# Equus caballus prostaglandin E synthase 2 (PTGES2) [ENSECAP00000014368]

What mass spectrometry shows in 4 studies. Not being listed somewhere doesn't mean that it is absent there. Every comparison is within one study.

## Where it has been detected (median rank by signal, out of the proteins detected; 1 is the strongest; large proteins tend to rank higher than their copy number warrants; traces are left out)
- right ventricle  #420 of 4600 (1 study)
- right atrium  #510 of 3900 (2 studies, 390 to 630)
- left ventricle  #540 of 3600 (2 studies, 400 to 690)
- left atrium  #650 of 3100 (3 studies, 440 to 720)
- superficial digital flexor tendon  #2700 of 4600 (1 study)